**rimO Ribosomal protein uS12 methylthiotransferase RimO, Zymomonas mobilis**

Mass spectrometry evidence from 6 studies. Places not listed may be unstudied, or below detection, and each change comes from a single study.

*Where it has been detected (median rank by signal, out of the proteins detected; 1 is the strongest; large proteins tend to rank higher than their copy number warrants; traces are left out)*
cultured cells	rank 600 of 1500 (6 studies, 440 to 900)

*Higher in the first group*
sucrose-adapted growth vs glucose growth, in extracellular fraction (culture supernatant) of Zymomonas mobilis ZM4 expressing Caulobacter crescentus glycosyl hydrolase GH3: 1.9-fold (n=3)

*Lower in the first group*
cellobiose-adapted growth vs glucose growth, in cell pellets of Zymomonas mobilis ZM4 expressing Caulobacter crescentus glycosyl hydrolase GH3: 1.8-fold (n=3)
aerobic vs anaerobic growth, rich medium, stationary phase, in Zymomonas mobilis ZM4 cells grown in rich medium with glucose: 2.4-fold (n=3)
minimal vs rich medium, anaerobic, stationary phase, in Zymomonas mobilis ZM4 cells grown in minimal medium with glucose vs Zymomonas mobilis ZM4 cells grown in rich medium with glucose: 1.5-fold (n=3)
6 h vs first sample during ammonium-limited shift to N2 fixation, in anaerobic minimal-medium cultures of Zymomonas mobilis ZM4 grown on glucose: 2.4-fold (n=3)
0.3 M ethanol vs untreated minimal medium, in Zymomonas mobilis ZM4 cultures grown anaerobically: 1.6-fold (n=3)
0.6 M ethanol vs untreated minimal medium, in Zymomonas mobilis ZM4 cultures grown anaerobically: 1.6-fold (n=3)
0.1 M isobutanol vs untreated minimal medium, in Zymomonas mobilis ZM4 cultures grown anaerobically: 1.7-fold (n=4)
0.15 M isobutanol vs untreated minimal medium, in Zymomonas mobilis ZM4 cultures grown anaerobically: 2.9-fold (n=4)